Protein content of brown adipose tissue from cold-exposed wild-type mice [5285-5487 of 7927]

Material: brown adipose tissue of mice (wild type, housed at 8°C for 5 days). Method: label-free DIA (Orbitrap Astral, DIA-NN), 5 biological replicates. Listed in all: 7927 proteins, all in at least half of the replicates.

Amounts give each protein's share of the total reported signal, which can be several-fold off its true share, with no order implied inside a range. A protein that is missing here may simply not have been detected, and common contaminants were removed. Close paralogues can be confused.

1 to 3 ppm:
• ATP-binding cassette sub-family C member 9 (Abcc9)
• Disintegrin and metalloproteinase domain-containing protein 23 (Adam23)
• Double-stranded RNA-specific editase 1 (Adarb1)
• All-trans-retinol dehydrogenase [NAD(+)] ADH7 (Adh7)
• Actin filament-associated protein 1-like 1 (Afap1l1)
• Arf-GAP with GTPase, ANK repeat and PH domain-containing protein 3 (Agap3)
• Alkylglycerol monooxygenase (Agmo)
• A-kinase anchor protein 7 isoform gamma (Akap7)
• Retinaldehyde dehydrogenase 3 (Aldh1a3)
• Anaphase-promoting complex subunit 5 (Anapc5)
• Serine/threonine-protein phosphatase 6 regulatory ankyrin repeat subunit A (Ankrd28)
• ADP-ribosylation factor-related protein 1 (Arfrp1)
• Rho guanine nucleotide exchange factor 18 (Arhgef18)
• AT-rich interactive domain-containing protein 1B (Arid1b)
• E3 ubiquitin-protein ligase ARIH2 (Arih2)
• Sodium/potassium-transporting ATPase subunit alpha-3 (Atp1a3)
• BAR/IMD domain-containing adapter protein 2 (Baiap2)
• Breast cancer anti-estrogen resistance protein 3 homolog (Bcar3)
• Bcl-2-like protein 1 (Bcl2l1)
• BET1-like protein (Bet1l)
• BTB/POZ domain-containing protein 1 (Btbd1)
• C2 domain-containing protein 2 (C2cd2)
• Carbonic anhydrase-related protein (Ca8)
• CD302 antigen (Cd302)
• CDKN2A-interacting protein (Cdkn2aip)
• Cyclin-dependent kinase 4 inhibitor C (Cdkn2c)
• Cytosolic iron-sulfur assembly component 2B (Ciao2b)
• Cold-inducible RNA-binding protein (Cirbp)
• Polyribonucleotide 5'-hydroxyl-kinase Clp1 (Clp1)
• Chemerin-like receptor 1 (Cmklr1)
• Collagen alpha-1(XXVIII) chain (Col28a1)
• Collagen alpha-6(VI) chain (Col6a6)
• COP9 signalosome complex subunit 7b (Cops7b)
• Cyclic AMP-responsive element-binding protein 1 (Creb1)
• D-ribitol-5-phosphate cytidylyltransferase (Crppa)
• Casein kinase I isoform gamma-1 (Csnk1g1)
• Cleavage stimulation factor subunit 3 (Cstf3)
• Transcriptional repressor CTCF (Ctcf)
• RNA polymerase II subunit A C-terminal domain phosphatase (Ctdp1)
• Spliceosome-associated protein CWC27 homolog (Cwc27)
• NADPH oxidase 2 (Cybb)
• Death-associated protein kinase 2 (Dapk2)
• Delta(24)-sterol reductase (Dhcr24)
• DnaJ homolog subfamily C member 9 (Dnajc9)
• Deoxyribonuclease-2-alpha (Dnase2)
• 2-(3-amino-3-carboxypropyl)histidine synthase subunit 1 (Dph1)
• Dihydropyrimidinase-related protein 4 (Dpysl4)
• DNA damage-regulated autophagy modulator protein 2 (Dram2)
• Segment polarity protein dishevelled homolog DVL-1 (Dvl1)
• ER degradation-enhancing alpha-mannosidase-like protein 2 (Edem2)
• Eukaryotic translation initiation factor 4E type 2 (Eif4e2)
• Eosinophil peroxidase (Epx)
• Protein eva-1 homolog A (Eva1a)
• Exosome complex component RRP46 (Exosc5)
• Exosome complex component RRP43 (Exosc8)
• Protein FAM107B (Fam107b)
• Prolyl endopeptidase FAP (Fap)
• F-box only protein 30 (Fbxo30)
• High affinity immunoglobulin gamma Fc receptor I (Fcgr1)
• Four and a half LIM domains protein 2 (Fhl2)
• N-acetylgalactosamine-6-sulfatase (Galns)
• Growth arrest-specific protein 7 (Gas7)
• Ganglioside-induced differentiation-associated protein 2 (Gdap2)
• Beta-galactosidase-1-like protein 2 (Glb1l2)
• Guanine nucleotide-binding protein-like 3 (Gnl3)
• Platelet glycoprotein Ib beta chain (Gp1bb)
• Gasdermin-E (Gsdme)
• General transcription factor 3C polypeptide 1 (Gtf3c1)
• General transcription factor 3C polypeptide 2 (Gtf3c2)
• Protein HEXIM1 (Hexim1)
• Hypoxia-inducible factor 1-alpha inhibitor (Hif1an)
• 15-hydroxyprostaglandin dehydrogenase [NAD(+)] (Hpgd)
• BLOC-2 complex member HPS6 (Hps6)
• Interferon-induced helicase C domain-containing protein 1 (Ifih1)
• Interferon-related developmental regulator 1 (Ifrd1)
• Immunoglobulin heavy variable 1-84 (Ighv1-84)
• Ig lambda-2 chain C region (Iglc2)
• U3 small nucleolar ribonucleoprotein protein IMP4 (Imp4)
• Ketohexokinase (Khk)
• Kinesin-like protein KIF16B (Kif16b)
• Kinesin-like protein KIF21A (Kif21a)
• Kelch-like protein 22 (Klhl22)
• Neural cell adhesion molecule L1 (L1cam)
• Ribosomal biogenesis protein LAS1L (Las1l)
• Leukocyte receptor cluster member 1 homolog (Leng1)
• RNA polymerase-associated protein LEO1 (Leo1)
• LIM domain kinase 2 (Limk2)
• Protein lin-7 homolog A (Lin7a)
• Serine/threonine-protein kinase LMTK2 (Lmtk2)
• E3 ubiquitin-protein ligase LRSAM1 (Lrsam1)
• LYR motif-containing protein 1 (Lyrm1)
• Mitotic spindle assembly checkpoint protein MAD1 (Mad1l1)
• Dual specificity mitogen-activated protein kinase kinase 6 (Map2k6)
• Mitogen-activated protein kinase kinase kinase kinase 5 (Map4k5)
• Methyl-CpG-binding domain protein 3 (Mbd3)
• Mapk-regulated corepressor-interacting protein 1 (Mcrip1)
• Alpha-1,3-mannosyl-glycoprotein 2-beta-N-acetylglucosaminyltransferase (Mgat1)
• 72 kDa type IV collagenase (Mmp2)
• Male-specific lethal 1 homolog (Msl1)
• Bifunctional methylenetetrahydrofolate dehydrogenase/cyclohydrolase, mitochondrial (Mthfd2)
• Unconventional myosin-Ig (Myo1g)
• Myomesin-1 (Myom1)
• Protein NATD1 (Natd1)
• Neutrophil cytosol factor 2 (Ncf2)
• Nuclear receptor corepressor 1 (Ncor1)
• Nitric oxide synthase-interacting protein (Nosip)
• RNA-binding protein Nova-2 (Nova2)
• Cytosolic Fe-S cluster assembly factor NUBP2 (Nubp2)
• 8-oxo-dGDP phosphatase NUDT18 (Nudt18)
• Nuclear valosin-containing protein-like (Nvl)
• Protein OS-9 (Os9)
• Peptidyl-glycine alpha-amidating monooxygenase (Pam)
• Pantothenate kinase 2, mitochondrial (Pank2)
• Protein PBDC1 (Pbdc1)
• 3',5'-cyclic-AMP phosphodiesterase 4D (Pde4d)
• Peroxisome biogenesis factor 10 (Pex10)
• Pyroglutamyl-peptidase 1 (Pgpep1)
• Phosphatase and actin regulator 4 (Phactr4)
• PH-interacting protein (Phip)
• PH domain leucine-rich repeat-containing protein phosphatase 1 (Phlpp1)
• Polycystin-2 (Pkd2)
• Phospholipid scramblase 1 (Plscr1)
• DNA-directed RNA polymerase II subunit RPB7 (Polr2g)
• RING-type E3 ubiquitin-protein ligase PPIL2 (Ppil2)
• Serine/threonine-protein phosphatase 1 regulatory subunit 10 (Ppp1r10)
• Protein phosphatase PTC7 homolog (Pptc7)
• Protein kinase C beta type (Prkcb)
• U4/U6 small nuclear ribonucleoprotein Prp4 (Prpf4)
• Proteasome assembly chaperone 3 (Psmg3)
• Proteasome assembly chaperone 4 (Psmg4)
• Pseudouridylate synthase 7 homolog (Pus7)
• Protein preY, mitochondrial (Pyurf)
• Nicotinate-nucleotide pyrophosphorylase [carboxylating] (Qprt)
• Rab GTPase-binding effector protein 2 (Rabep2)
• Rab-like protein 3 (Rabl3)
• Ras association domain-containing protein 2 (Rassf2)
• RNA-binding protein 12 (Rbm12)
• RNA-binding protein 7 (Rbm7)
• Receptor expression-enhancing protein 1 (Reep1)
• Inactive rhomboid protein 1 (Rhbdf1)
• Ribosomal oxygenase 2 (Riox2)
• 2-5A-dependent ribonuclease (Rnasel)
• Ribosomal protein S6 kinase beta-2 (Rps6kb2)
• Pseudouridylate synthase RPUSD4, mitochondrial (Rpusd4)
• RUN and FYVE domain-containing protein 2 (Rufy2)
• RWD domain-containing protein 1 (Rwdd1)
• Retinoic acid receptor RXR-beta (Rxrb)
• Secernin-1 (Scrn1)
• Signal peptidase complex catalytic subunit SEC11C (Sec11c)
• Vesicle-trafficking protein SEC22a (Sec22a)
• SH3 domain-containing protein 19 (Sh3d19)
• Reduced folate transporter (Slc19a1)
• Mitoferrin-2 (Slc25a28)
• Sodium-coupled neutral amino acid transporter 7 (Slc38a7)
• Sodium/myo-inositol cotransporter (Slc5a3)
• Asc-type amino acid transporter 1 (Slc7a10)
• Sodium/hydrogen exchanger 8 (Slc9a8)
• Slit homolog 3 protein (Slit3)
• Small acidic protein (Smap)
• Acid sphingomyelinase-like phosphodiesterase 3b (Smpdl3b)
• Spermine synthase (Sms)
• Sorting nexin-14 (Snx14)
• Sorting nexin-33 (Snx33)
• Spermatogenesis-associated serine-rich protein 2 (Spats2)
• SRSF protein kinase 1 (Srpk1)
• SRSF protein kinase 2 (Srpk2)
• START domain-containing protein 10 (Stard10)
• Stromal interaction molecule 2 (Stim2)
• Serine/threonine-protein kinase 16 (Stk16)
• Serine/threonine-protein kinase 25 (Stk25)
• Spermatid perinuclear RNA-binding protein (Strbp)
• Synapsin-2 (Syn2)
• Transport and Golgi organization protein 6 homolog (Tango6)
• TBC1 domain family member 1 (Tbc1d1)
• Tudor domain-containing protein 3 (Tdrd3)
• TGF-beta receptor type-2 (Tgfbr2)
• Thrombospondin-3 (Thbs3)
• Translation machinery-associated protein 16 (Tma16)
• Transmembrane protein 238 (Tmem238)
• Tumor necrosis factor alpha-induced protein 8-like protein 2 (Tnfaip8l2)
• Thiamine pyrophosphokinase 1 (Tpk1)
• tRNA dimethylallyltransferase (Trit1)
• Tuberin (Tsc2)
• Tetraspanin-6 (Tspan6)
• Protein tweety homolog 2 (Ttyh2)
• Ubiquitin-conjugating enzyme E2 Q1 (Ube2q1)
• Upstream-binding protein 1 (Ubp1)
• E3 ubiquitin-protein ligase UBR5 (Ubr5)
• Harmonin-binding protein USHBP1 (Ushbp1)
• Proto-oncogene vav (Vav1)
• Deubiquitinating protein VCPIP1 (Vcpip1)
• Spermatogenesis-defective protein 39 homolog (Vipas39)
• V-set and immunoglobulin domain-containing protein 10 (Vsig10)
• WD repeat-containing protein 43 (Wdr43)
• WD repeat-containing protein 55 (Wdr55)
• Xylulose kinase (Xylb)
• YEATS domain-containing protein 4 (Yeats4)
• Protein YIPF1 (Yipf1)
• Palmitoyltransferase ZDHHC6 (Zdhhc6)
• Protein zer-1 homolog (Zer1)
• AN1-type zinc finger protein 1 (Zfand1)
• Zinc finger FYVE domain-containing protein 26 (Zfyve26)
• Zinc finger protein 593 (Znf593)